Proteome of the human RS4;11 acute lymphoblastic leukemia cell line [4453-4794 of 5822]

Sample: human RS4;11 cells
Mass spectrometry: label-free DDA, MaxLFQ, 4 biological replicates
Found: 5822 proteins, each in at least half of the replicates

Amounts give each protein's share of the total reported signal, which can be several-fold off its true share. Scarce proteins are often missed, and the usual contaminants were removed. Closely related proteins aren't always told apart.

TMEM201 Transmembrane protein 201 [Q5SNT2] — 11 ppm
CCDC59 Thyroid transcription factor 1-associated protein 26 [Q9P031] — 11 ppm
CARD19 Caspase recruitment domain-containing protein 19 [Q96LW7] — 11 ppm
SSBP2 Single-stranded DNA-binding protein 2 [P81877] — 11 ppm
TLR9 Toll-like receptor 9 [Q9NR96] — 11 ppm
COG3 Conserved oligomeric Golgi complex subunit 3 [Q96JB2] — 11 ppm
TTC28 Tetratricopeptide repeat protein 28 [Q96AY4] — 11 ppm
NFATC3 Nuclear factor of activated T-cells, cytoplasmic 3 [Q12968] — 11 ppm
BOLA3 BolA-like protein 3 [Q53S33] — 11 ppm
ARL14EP ARL14 effector protein [Q8N8R7] — 11 ppm
MARK3 MAP/microtubule affinity-regulating kinase 3 [P27448] — 11 ppm
OMA1 Metalloendopeptidase OMA1, mitochondrial [Q96E52] — 11 ppm
AFTPH Aftiphilin [Q6ULP2] — 11 ppm
APOOL MICOS complex subunit MIC27 [Q6UXV4] — 11 ppm
TMF1 TATA element modulatory factor [P82094] — 11 ppm
COX6A1 Cytochrome c oxidase subunit 6A1, mitochondrial [P12074] — 11 ppm
FDX1 Adrenodoxin, mitochondrial [P10109] — 11 ppm
ATG5 Autophagy protein 5 [Q9H1Y0] — 11 ppm
CD99L2 CD99 antigen-like protein 2 [Q8TCZ2] — 11 ppm
NFX1 Transcriptional repressor NF-X1 [Q12986] — 11 ppm
AKT2 RAC-beta serine/threonine-protein kinase [P31751] — 11 ppm
SPTLC2 Serine palmitoyltransferase 2 [O15270] — 11 ppm
BCL7B B-cell CLL/lymphoma 7 protein family member B [Q9BQE9] — 11 ppm
NRAS GTPase NRas [P01111] — 11 ppm
TRAPPC9 Trafficking protein particle complex subunit 9 [Q96Q05] — 11 ppm
PXMP2 Peroxisomal membrane protein 2 [Q9NR77] — 10 ppm
BRMS1 Breast cancer metastasis-suppressor 1 [Q9HCU9] — 10 ppm
NACC1 Nucleus accumbens-associated protein 1 [Q96RE7] — 10 ppm
CNOT6L CCR4-NOT transcription complex subunit 6-like [Q96LI5] — 10 ppm
SVIP Small VCP/p97-interacting protein [Q8NHG7] — 10 ppm
SELENOF Selenoprotein F [O60613] — 10 ppm
ADA2 Adenosine deaminase 2 [Q9NZK5] — 10 ppm
LRIF1 Ligand-dependent nuclear receptor-interacting factor 1 [Q5T3J3] — 10 ppm
CASC3 Protein CASC3 [O15234] — 10 ppm
TMEM87A Transmembrane protein 87A [Q8NBN3] — 10 ppm
SHCBP1 SHC SH2 domain-binding protein 1 [Q8NEM2] — 10 ppm
SIRT6 NAD-dependent protein deacylase sirtuin-6 [Q8N6T7] — 10 ppm
ARRDC1 Arrestin domain-containing protein 1 [Q8N5I2] — 10 ppm
NUBPL Iron-sulfur cluster transfer protein NUBPL [Q8TB37] — 10 ppm
ELP5 Elongator complex protein 5 [Q8TE02] — 10 ppm
MAPK8/MAPK10 Mitogen-activated protein kinase 8 [P45983] — 10 ppm
MACROH2A2 Core histone macro-H2A.2 [Q9P0M6] — 10 ppm
TLE5 TLE family member 5 [Q08117] — 10 ppm
ARIH2 E3 ubiquitin-protein ligase ARIH2 [O95376] — 10 ppm
TIMM29 Mitochondrial import inner membrane translocase subunit Tim29 [Q9BSF4] — 10 ppm
ZFPL1 Zinc finger protein-like 1 [O95159] — 10 ppm
ARK2N Protein ARK2N [Q96B23] — 10 ppm
CYTH1 Cytohesin-1 [Q15438] — 10 ppm
ADCK5 Uncharacterized aarF domain-containing protein kinase 5 [Q3MIX3] — 10 ppm
PDRG1 p53 and DNA damage-regulated protein 1 [Q9NUG6] — 10 ppm
MECR Enoyl-[acyl-carrier-protein] reductase, mitochondrial [Q9BV79] — 10 ppm
MAP2K6 Dual specificity mitogen-activated protein kinase kinase 6 [P52564] — 10 ppm
BAG4 BAG family molecular chaperone regulator 4 [O95429] — 10 ppm
MT-CYB Cytochrome b [P00156] — 10 ppm
MRPL54 Large ribosomal subunit protein mL54 [Q6P161] — 10 ppm
PEX16 Peroxisomal membrane protein PEX16 [Q9Y5Y5] — 10 ppm
AURKA Aurora kinase A [O14965] — 10 ppm
RPL26L1 Ribosomal protein uL24-like [Q9UNX3] — 10 ppm
CTU1 Cytoplasmic tRNA 2-thiolation protein 1 [Q7Z7A3] — 10 ppm
WARS2 Tryptophan--tRNA ligase, mitochondrial [Q9UGM6] — 10 ppm
APOO MICOS complex subunit MIC26 [Q9BUR5] — 10 ppm
MBD4 Methyl-CpG-binding domain protein 4 [O95243] — 10 ppm
CD58 Lymphocyte function-associated antigen 3 [P19256] — 10 ppm
POGLUT1 Protein O-glucosyltransferase 1 [Q8NBL1] — 10 ppm
CD47 Leukocyte surface antigen CD47 [Q08722] — 10 ppm
PCGF6 Polycomb group RING finger protein 6 [Q9BYE7] — 10 ppm
CDK5RAP2 CDK5 regulatory subunit-associated protein 2 [Q96SN8] — 10 ppm
DYM Dymeclin [Q7RTS9] — 10 ppm
LNPEP Leucyl-cystinyl aminopeptidase [Q9UIQ6] — 10 ppm
STK17B Serine/threonine-protein kinase 17B [O94768] — 10 ppm
WDR4 tRNA (guanine-N(7)-)-methyltransferase non-catalytic subunit WDR4 [P57081] — 10 ppm
CEP97 Centrosomal protein of 97 kDa [Q8IW35] — 10 ppm
CDC20 Cell division cycle protein 20 homolog [Q12834] — 10 ppm
CNNM3 Metal transporter CNNM3 [Q8NE01] — 10 ppm
MGA MAX gene-associated protein [Q8IWI9] — 10 ppm
CYBC1 Cytochrome b-245 chaperone 1 [Q9BQA9] — 10 ppm
PIP4K2B Phosphatidylinositol 5-phosphate 4-kinase type-2 beta [P78356] — 10 ppm
GRB10 Growth factor receptor-bound protein 10 [Q13322] — 10 ppm
ARID3A AT-rich interactive domain-containing protein 3A [Q99856] — 10 ppm
ATXN7L3B Ataxin-7-like protein 3B [Q96GX2] — 10 ppm
SMIM12 Small integral membrane protein 12 [Q96EX1] — 10 ppm
HERC1 Probable E3 ubiquitin-protein ligase HERC1 [Q15751] — 10 ppm
ATAD3B ATPase family AAA domain-containing protein 3B [Q5T9A4] — 10 ppm
QNG1 Queuosine 5'-phosphate N-glycosylase/hydrolase [Q5T6V5] — 10 ppm
C1orf52 UPF0690 protein C1orf52 [Q8N6N3] — 10 ppm
NDUFA3 NADH dehydrogenase [ubiquinone] 1 alpha subcomplex subunit 3 [O95167] — 10 ppm
KBTBD11 Kelch repeat and BTB domain-containing protein 11 [O94819] — 10 ppm
UBE2H Ubiquitin-conjugating enzyme E2 H [P62256] — 10 ppm
ACTR5 Actin-related protein 5 [Q9H9F9] — 10 ppm
PAK4 Serine/threonine-protein kinase PAK 4 [O96013] — 10 ppm
ZNHIT2 Zinc finger HIT domain-containing protein 2 [Q9UHR6] — 10 ppm
RABIF Guanine nucleotide exchange factor MSS4 [P47224] — 10 ppm
OPA3 Optic atrophy 3 protein [Q9H6K4] — 10 ppm
PDIA5 Protein disulfide-isomerase A5 [Q14554] — 10 ppm
GOLGA7 Golgin subfamily A member 7 [Q7Z5G4] — 10 ppm
UBR3 E3 ubiquitin-protein ligase UBR3 [Q6ZT12] — 10 ppm
GON7 EKC/KEOPS complex subunit GON7 [Q9BXV9] — 10 ppm
CLYBL Citramalyl-CoA lyase, mitochondrial [Q8N0X4] — 10 ppm
C5orf22 UPF0489 protein C5orf22 [Q49AR2] — 10 ppm
DUSP3 Dual specificity protein phosphatase 3 [P51452] — 10 ppm
ZNF281 Zinc finger protein 281 [Q9Y2X9] — 10 ppm
TOR1A Torsin-1A [O14656] — 9.9 ppm
PBX3 Pre-B-cell leukemia transcription factor 3 [P40426] — 9.9 ppm
CYBA Cytochrome b-245 light chain [P13498] — 9.9 ppm
CAAP1 Caspase activity and apoptosis inhibitor 1 [Q9H8G2] — 9.9 ppm
PALD1 Paladin [Q9ULE6] — 9.9 ppm
ZC3H12D Probable ribonuclease ZC3H12D [A2A288] — 9.9 ppm
RPS19BP1 Active regulator of SIRT1 [Q86WX3] — 9.9 ppm
POP4 Ribonuclease P protein subunit p29 [O95707] — 9.9 ppm
CDK8 Cyclin-dependent kinase 8 [P49336] — 9.9 ppm
TSC2 Tuberin [P49815] — 9.9 ppm
ORMDL1 ORM1-like protein 1 [Q9P0S3] — 9.9 ppm
ISCU Iron-sulfur cluster assembly enzyme ISCU [Q9H1K1] — 9.8 ppm
EFR3A Protein EFR3 homolog A [Q14156] — 9.8 ppm
MSMO1 Methylsterol monooxygenase 1 [Q15800] — 9.8 ppm
ARSB Arylsulfatase B [P15848] — 9.8 ppm
NSUN6 tRNA (cytosine(72)-C(5))-methyltransferase NSUN6 [Q8TEA1] — 9.8 ppm
TMEM160 Transmembrane protein 160 [Q9NX00] — 9.8 ppm
IL2RG Cytokine receptor common subunit gamma [P31785] — 9.8 ppm
INTS10 Integrator complex subunit 10 [Q9NVR2] — 9.8 ppm
PPP1R11 E3 ubiquitin-protein ligase PPP1R11 [O60927] — 9.8 ppm
UCKL1 Uridine-cytidine kinase-like 1 [Q9NWZ5] — 9.7 ppm
FAR1 Fatty acyl-CoA reductase 1 [Q8WVX9] — 9.7 ppm
NR2C2 Nuclear receptor subfamily 2 group C member 2 [P49116] — 9.7 ppm
EARS2 Nondiscriminating glutamyl-tRNA synthetase EARS2, mitochondrial [Q5JPH6] — 9.7 ppm
STX17 Syntaxin-17 [P56962] — 9.7 ppm
LYSMD2 LysM and putative peptidoglycan-binding domain-containing protein 2 [Q8IV50] — 9.7 ppm
FAM120C Constitutive coactivator of PPAR-gamma-like protein 2 [Q9NX05] — 9.7 ppm
ANAPC4 Anaphase-promoting complex subunit 4 [Q9UJX5] — 9.7 ppm
RRP36 Ribosomal RNA processing protein 36 homolog [Q96EU6] — 9.7 ppm
PLEKHA2 Pleckstrin homology domain-containing family A member 2 [Q9HB19] — 9.7 ppm
PNKP Bifunctional polynucleotide phosphatase/kinase [Q96T60] — 9.7 ppm
LDLR Low-density lipoprotein receptor [P01130] — 9.7 ppm
ARID4A AT-rich interactive domain-containing protein 4A [P29374] — 9.6 ppm
CERS6 Ceramide synthase 6 [Q6ZMG9] — 9.6 ppm
ABCC1 Multidrug resistance-associated protein 1 [P33527] — 9.6 ppm
FAM234A Protein FAM234A [Q9H0X4] — 9.6 ppm
RILPL2 RILP-like protein 2 [Q969X0] — 9.6 ppm
FBXO22 F-box only protein 22 [Q8NEZ5] — 9.6 ppm
GCOM1 DNA-directed RNA polymerase II subunit GRINL1A [H8Y6P7] — 9.6 ppm
CAMKK2 Calcium/calmodulin-dependent protein kinase kinase 2 [Q96RR4] — 9.6 ppm
TMEM9 Proton-transporting V-type ATPase complex assembly regulator TMEM9 [Q9P0T7] — 9.6 ppm
CDAN1 Codanin-1 [Q8IWY9] — 9.6 ppm
TMEM256 Transmembrane protein 256 [Q8N2U0] — 9.6 ppm
MT-ND5 NADH-ubiquinone oxidoreductase chain 5 [P03915] — 9.6 ppm
CD40 Tumor necrosis factor receptor superfamily member 5 [P25942] — 9.6 ppm
GNAQ Guanine nucleotide-binding protein G(q) subunit alpha [P50148] — 9.6 ppm
RAB39A Ras-related protein Rab-39A [Q14964] — 9.6 ppm
TRUB2 Pseudouridylate synthase TRUB2, mitochondrial [O95900] — 9.6 ppm
KLF16 Krueppel-like factor 16 [Q9BXK1] — 9.6 ppm
NUP42 Nucleoporin NUP42 [O15504] — 9.5 ppm
UBE2F NEDD8-conjugating enzyme UBE2F [Q969M7] — 9.5 ppm
CLASRP CLK4-associating serine/arginine rich protein [Q8N2M8] — 9.5 ppm
THAP12 52 kDa repressor of the inhibitor of the protein kinase [O43422] — 9.5 ppm
RFK Riboflavin kinase [Q969G6] — 9.5 ppm
ZNF761 Zinc finger protein 761 [Q86XN6] — 9.4 ppm
ANLN Anillin [Q9NQW6] — 9.4 ppm
MGLL Monoglyceride lipase [Q99685] — 9.4 ppm
GNG2 Guanine nucleotide-binding protein G(I)/G(S)/G(O) subunit gamma-2 [P59768] — 9.4 ppm
ATF7 Cyclic AMP-dependent transcription factor ATF-7 [P17544] — 9.4 ppm
LMAN2L VIP36-like protein [Q9H0V9] — 9.4 ppm
ZFAND6 AN1-type zinc finger protein 6 [Q6FIF0] — 9.4 ppm
TTPA Alpha-tocopherol transfer protein [P49638] — 9.4 ppm
PIK3R2 Phosphatidylinositol 3-kinase regulatory subunit beta [O00459] — 9.3 ppm
PNPLA2 Patatin-like phospholipase domain-containing protein 2 [Q96AD5] — 9.3 ppm
RCOR3 REST corepressor 3 [Q9P2K3] — 9.3 ppm
MICALL1 MICAL-like protein 1 [Q8N3F8] — 9.3 ppm
FBXL6 F-box/LRR-repeat protein 6 [Q8N531] — 9.3 ppm
SLC27A4 Long-chain fatty acid transport protein 4 [Q6P1M0] — 9.3 ppm
POMK Protein O-mannose kinase [Q9H5K3] — 9.3 ppm
ZFYVE19 Abscission/NoCut checkpoint regulator [Q96K21] — 9.3 ppm
SLC39A10 Zinc transporter ZIP10 [Q9ULF5] — 9.3 ppm
SERINC1 Serine incorporator 1 [Q9NRX5] — 9.3 ppm
SNX15 Sorting nexin-15 [Q9NRS6] — 9.2 ppm
NQO2 Ribosyldihydronicotinamide dehydrogenase [quinone] [P16083] — 9.2 ppm
MRGBP MRG/MORF4L-binding protein [Q9NV56] — 9.2 ppm
BORCS6 BLOC-1-related complex subunit 6 [Q96GS4] — 9.2 ppm
CXCR4 C-X-C chemokine receptor type 4 [P61073] — 9.2 ppm
DIPK2A Divergent protein kinase domain 2A [Q8NDZ4] — 9.2 ppm
ADAP1 Arf-GAP with dual PH domain-containing protein 1 [O75689] — 9.2 ppm
CCNB2 G2/mitotic-specific cyclin-B2 [O95067] — 9.2 ppm
ZFX/ZFY Zinc finger X-chromosomal protein [P17010] — 9.2 ppm
STEEP1 STING ER exit protein [Q9H5V9] — 9.1 ppm
USE1 Vesicle transport protein USE1 [Q9NZ43] — 9.1 ppm
SS18 Protein SSXT [Q15532] — 9.1 ppm
HSPA13 Heat shock 70 kDa protein 13 [P48723] — 9.1 ppm
TUT4 Terminal uridylyltransferase 4 [Q5TAX3] — 9.1 ppm
DYNLT1 Dynein light chain Tctex-type 1 [P63172] — 9.1 ppm
SELENOO Protein adenylyltransferase SelO, mitochondrial [Q9BVL4] — 9.1 ppm
MAF1 Repressor of RNA polymerase III transcription MAF1 homolog [Q9H063] — 9.1 ppm
PDCD2 Programmed cell death protein 2 [Q16342] — 9.1 ppm
MANBA Beta-mannosidase [O00462] — 9.1 ppm
MLLT11 Protein AF1q [Q13015] — 9.1 ppm
MSL2 E3 ubiquitin-protein ligase MSL2 [Q9HCI7] — 9.1 ppm
PRPF18 Pre-mRNA-splicing factor 18 [Q99633] — 9.1 ppm
RNF138 E3 ubiquitin-protein ligase RNF138 [Q8WVD3] — 9.1 ppm
BNIP2 BCL2/adenovirus E1B 19 kDa protein-interacting protein 2 [Q12982] — 9 ppm
GCSAM Germinal center-associated signaling and motility protein [Q8N6F7] — 9 ppm
PDE6D Retinal rod rhodopsin-sensitive cGMP 3',5'-cyclic phosphodiesterase subunit delta [O43924] — 9 ppm
HMG20B SWI/SNF-related matrix-associated actin-dependent regulator of chromatin subfamily E member 1-related [Q9P0W2] — 9 ppm
CDIPT CDP-diacylglycerol--inositol 3-phosphatidyltransferase [O14735] — 9 ppm
TRAPPC1 Trafficking protein particle complex subunit 1 [Q9Y5R8] — 9 ppm
MAN2A1 Alpha-mannosidase 2 [Q16706] — 9 ppm
RNF31 E3 ubiquitin-protein ligase RNF31 [Q96EP0] — 9 ppm
SORBS3 Vinexin [O60504] — 9 ppm
CDCA7 Cell division cycle-associated protein 7 [Q9BWT1] — 9 ppm
MRPS11 Small ribosomal subunit protein uS11m [P82912] — 9 ppm
ITM2C Integral membrane protein 2C [Q9NQX7] — 9 ppm
SCFD2 Sec1 family domain-containing protein 2 [Q8WU76] — 8.9 ppm
SHPRH E3 ubiquitin-protein ligase SHPRH [Q149N8] — 8.9 ppm
CACTIN Splicing factor Cactin [Q8WUQ7] — 8.9 ppm
ELOVL1 Very long chain fatty acid elongase 1 [Q9BW60] — 8.9 ppm
TARS3 Threonine--tRNA ligase 2, cytoplasmic [A2RTX5] — 8.9 ppm
KDM3A Lysine-specific demethylase 3A [Q9Y4C1] — 8.9 ppm
LAMTOR2 Ragulator complex protein LAMTOR2 [Q9Y2Q5] — 8.9 ppm
GSK3A Glycogen synthase kinase-3 alpha [P49840] — 8.9 ppm
RANGRF Ran guanine nucleotide release factor [Q9HD47] — 8.9 ppm
PNPLA6 Patatin-like phospholipase domain-containing protein 6 [Q8IY17] — 8.9 ppm
MLYCD Malonyl-CoA decarboxylase, mitochondrial [O95822] — 8.9 ppm
GCC1 GRIP and coiled-coil domain-containing protein 1 [Q96CN9] — 8.9 ppm
ID3 DNA-binding protein inhibitor ID-3 [Q02535] — 8.8 ppm
KIF18B Kinesin-like protein KIF18B [Q86Y91] — 8.8 ppm
ARL2 ADP-ribosylation factor-like protein 2 [P36404] — 8.8 ppm
ABR Active breakpoint cluster region-related protein [Q12979] — 8.8 ppm
RALGAPB Ral GTPase-activating protein subunit beta [Q86X10] — 8.8 ppm
TLK1 Serine/threonine-protein kinase tousled-like 1 [Q9UKI8] — 8.8 ppm
TMEM165 Putative divalent cation/proton antiporter TMEM165 [Q9HC07] — 8.8 ppm
TOR3A Torsin-3A [Q9H497] — 8.8 ppm
DHRS7B Dehydrogenase/reductase SDR family member 7B [Q6IAN0] — 8.8 ppm
MED28 Mediator of RNA polymerase II transcription subunit 28 [Q9H204] — 8.8 ppm
COQ8B Atypical kinase COQ8B, mitochondrial [Q96D53] — 8.8 ppm
NKAP NF-kappa-B-activating protein [Q8N5F7] — 8.8 ppm
NCBP2AS2 Protein NCBP2AS2 [Q69YL0] — 8.8 ppm
OSBPL3 Oxysterol-binding protein-related protein 3 [Q9H4L5] — 8.7 ppm
ARFIP2 Arfaptin-2 [P53365] — 8.7 ppm
MEN1 Menin [O00255] — 8.7 ppm
KLHDC4 Kelch domain-containing protein 4 [Q8TBB5] — 8.7 ppm
L3MBTL3 Lethal(3)malignant brain tumor-like protein 3 [Q96JM7] — 8.7 ppm
ANKRD13D Ankyrin repeat domain-containing protein 13D [Q6ZTN6] — 8.7 ppm
CDKN2AIPNL CDKN2AIP N-terminal-like protein [Q96HQ2] — 8.7 ppm
RPL22L1 Ribosomal protein eL22-like [Q6P5R6] — 8.7 ppm
ZCCHC7 Zinc finger CCHC domain-containing protein 7 [Q8N3Z6] — 8.7 ppm
PPP3CC Serine/threonine-protein phosphatase 2B catalytic subunit gamma isoform [P48454] — 8.7 ppm
CLK1 Dual specificity protein kinase CLK1 [P49759] — 8.7 ppm
HLA-DPA1 HLA class II histocompatibility antigen, DP alpha 1 chain [P20036] — 8.7 ppm
RUFY3 Protein RUFY3 [Q7L099] — 8.7 ppm
MCRS1 Microspherule protein 1 [Q96EZ8] — 8.7 ppm
C9orf40 Uncharacterized protein C9orf40 [Q8IXQ3] — 8.6 ppm
CBLB E3 ubiquitin-protein ligase CBL-B [Q13191] — 8.6 ppm
ECD Protein ecdysoneless homolog [O95905] — 8.6 ppm
MRPL33 Large ribosomal subunit protein bL33m [O75394] — 8.6 ppm
ZFP36L2 mRNA decay activator protein ZFP36L2 [P47974] — 8.6 ppm
IL1RAP Interleukin-1 receptor accessory protein [Q9NPH3] — 8.6 ppm
TAF8 Transcription initiation factor TFIID subunit 8 [Q7Z7C8] — 8.6 ppm
NCKIPSD NCK-interacting protein with SH3 domain [Q9NZQ3] — 8.6 ppm
COMMD10 COMM domain-containing protein 10 [Q9Y6G5] — 8.6 ppm
BCOR BCL-6 corepressor [Q6W2J9] — 8.6 ppm
ASPM Abnormal spindle-like microcephaly-associated protein [Q8IZT6] — 8.6 ppm
ALG11 GDP-Man:Man(3)GlcNAc(2)-PP-Dol alpha-1,2-mannosyltransferase [Q2TAA5] — 8.6 ppm
RAP1GAP2 Rap1 GTPase-activating protein 2 [Q684P5] — 8.6 ppm
DNAAF10 Dynein axonemal assembly factor 10 [Q96MX6] — 8.6 ppm
FUT8 Alpha-(1,6)-fucosyltransferase [Q9BYC5] — 8.6 ppm
TBXAS1 Thromboxane-A synthase [P24557] — 8.5 ppm
SLC2A3/SLC2A14 Solute carrier family 2, facilitated glucose transporter member 3 [P11169] — 8.5 ppm
SP2 Transcription factor Sp2 [Q02086] — 8.5 ppm
IER3IP1 Immediate early response 3-interacting protein 1 [Q9Y5U9] — 8.5 ppm
Mgu Uroporphyrinogen-III synthase [P10746] — 8.5 ppm
TRAPPC4 Trafficking protein particle complex subunit 4 [Q9Y296] — 8.5 ppm
CENPM Centromere protein M [Q9NSP4] — 8.5 ppm
IL7R Interleukin-7 receptor subunit alpha [P16871] — 8.5 ppm
FCF1 rRNA-processing protein FCF1 homolog [Q9Y324] — 8.5 ppm
HIF1AN Hypoxia-inducible factor 1-alpha inhibitor [Q9NWT6] — 8.5 ppm
KDM5A Lysine-specific demethylase 5A [P29375] — 8.5 ppm
KANSL3 KAT8 regulatory NSL complex subunit 3 [Q9P2N6] — 8.5 ppm
MLF2 Myeloid leukemia factor 2 [Q15773] — 8.5 ppm
CIR1 Corepressor interacting with RBPJ 1 [Q86X95] — 8.5 ppm
ACOT8 Acyl-coenzyme A thioesterase 8 [O14734] — 8.5 ppm
WIPI2 WD repeat domain phosphoinositide-interacting protein 2 [Q9Y4P8] — 8.5 ppm
CCDC90B Coiled-coil domain-containing protein 90B, mitochondrial [Q9GZT6] — 8.5 ppm
EPC1 Enhancer of polycomb homolog 1 [Q9H2F5] — 8.5 ppm
AMFR E3 ubiquitin-protein ligase AMFR [Q9UKV5] — 8.5 ppm
POLG DNA polymerase subunit gamma-1 [P54098] — 8.4 ppm
SLC25A32 Solute carrier family 25 member 32 [Q9H2D1] — 8.4 ppm
FRY Protein furry homolog [Q5TBA9] — 8.4 ppm
AHDC1 Transcription factor Gibbin [Q5TGY3] — 8.4 ppm
MED6 Mediator of RNA polymerase II transcription subunit 6 [O75586] — 8.4 ppm
RINT1 RAD50-interacting protein 1 [Q6NUQ1] — 8.4 ppm
UBE2C Ubiquitin-conjugating enzyme E2 C [O00762] — 8.4 ppm
REL Proto-oncogene c-Rel [Q04864] — 8.4 ppm
RNF169 E3 ubiquitin-protein ligase RNF169 [Q8NCN4] — 8.4 ppm
ISCA1 Iron-sulfur cluster assembly 1 homolog, mitochondrial [Q9BUE6] — 8.4 ppm
WDR6 tRNA (34-2'-O)-methyltransferase regulator WDR6 [Q9NNW5] — 8.4 ppm
MGAT1 Alpha-1,3-mannosyl-glycoprotein 2-beta-N-acetylglucosaminyltransferase [P26572] — 8.4 ppm
ERCC1 DNA excision repair protein ERCC-1 [P07992] — 8.4 ppm
PAN2 PAN2-PAN3 deadenylation complex catalytic subunit PAN2 [Q504Q3] — 8.4 ppm
RBM4B RNA-binding protein 4B [Q9BQ04] — 8.4 ppm
MYADM Myeloid-associated differentiation marker [Q96S97] — 8.4 ppm
FARS2 Phenylalanine--tRNA ligase, mitochondrial [O95363] — 8.4 ppm
STEAP3 Metalloreductase STEAP3 [Q658P3] — 8.3 ppm
CSPP1 Centrosome and spindle pole-associated protein 1 [Q1MSJ5] — 8.3 ppm
DENND1C DENN domain-containing protein 1C [Q8IV53] — 8.3 ppm
E2F4 Transcription factor E2F4 [Q16254] — 8.3 ppm
EHD3 EH domain-containing protein 3 [Q9NZN3] — 8.3 ppm
ZFAND5 AN1-type zinc finger protein 5 [O76080] — 8.3 ppm
TOR1B Torsin-1B [O14657] — 8.3 ppm
PTPRE Receptor-type tyrosine-protein phosphatase epsilon [P23469] — 8.3 ppm
GPATCH1 G patch domain-containing protein 1 [Q9BRR8] — 8.3 ppm
ATP6AP1 V-type proton ATPase subunit S1 [Q15904] — 8.3 ppm
STARD7 StAR-related lipid transfer protein 7, mitochondrial [Q9NQZ5] — 8.3 ppm
NCOA7 Nuclear receptor coactivator 7 [Q8NI08] — 8.3 ppm
DCAF16 DDB1- and CUL4-associated factor 16 [Q9NXF7] — 8.3 ppm
SYNJ2 Synaptojanin-2 [O15056] — 8.3 ppm
MAU2 MAU2 chromatid cohesion factor homolog [Q9Y6X3] — 8.3 ppm
MTRR Methionine synthase reductase [Q9UBK8] — 8.2 ppm
BCL10 B-cell lymphoma/leukemia 10 [O95999] — 8.2 ppm
KCTD15 BTB/POZ domain-containing protein KCTD15 [Q96SI1] — 8.2 ppm
PRR3 Proline-rich protein 3 [P79522] — 8.2 ppm
CDCA7L Cell division cycle-associated 7-like protein [Q96GN5] — 8.2 ppm
IRF2 Interferon regulatory factor 2 [P14316] — 8.2 ppm
ERCC4 DNA repair endonuclease XPF [Q92889] — 8.2 ppm
NDRG1 Protein NDRG1 [Q92597] — 8.2 ppm
BIRC5 Baculoviral IAP repeat-containing protein 5 [O15392] — 8.2 ppm
BBX HMG box transcription factor BBX [Q8WY36] — 8.2 ppm
GRAMD1A Protein Aster-A [Q96CP6] — 8.2 ppm
FYCO1 FYVE and coiled-coil domain-containing protein 1 [Q9BQS8] — 8.2 ppm
MYLK Myosin light chain kinase, smooth muscle [Q15746] — 8.1 ppm
GGA2 ADP-ribosylation factor-binding protein GGA2 [Q9UJY4] — 8.1 ppm
DGUOK Deoxyguanosine kinase, mitochondrial [Q16854] — 8.1 ppm
CHAC2 Glutathione-specific gamma-glutamylcyclotransferase 2 [Q8WUX2] — 8.1 ppm
VPS13B Intermembrane lipid transfer protein VPS13B [Q7Z7G8] — 8.1 ppm
DLGAP4 Disks large-associated protein 4 [Q9Y2H0] — 8.1 ppm
RIOK3 Serine/threonine-protein kinase RIO3 [O14730] — 8.1 ppm
MTG1 Mitochondrial ribosome-associated GTPase 1 [Q9BT17] — 8.1 ppm
RAD54L2 Helicase ARIP4 [Q9Y4B4] — 8.1 ppm
HMBOX1 Homeobox-containing protein 1 [Q6NT76] — 8.1 ppm
UFSP2 Ufm1-specific protease 2 [Q9NUQ7] — 8.1 ppm
PIGU GPI-anchor transamidase component PIGU [Q9H490] — 8.1 ppm
POM121C Nuclear envelope pore membrane protein POM 121C [A8CG34] — 8.1 ppm
DUSP22 Dual specificity protein phosphatase 22 [Q9NRW4] — 8 ppm
TRAF3IP2 E3 ubiquitin ligase TRAF3IP2 [O43734] — 8 ppm
TEX30 Testis-expressed protein 30 [Q5JUR7] — 8 ppm
TBP/TBPL2 TATA-box-binding protein [P20226] — 8 ppm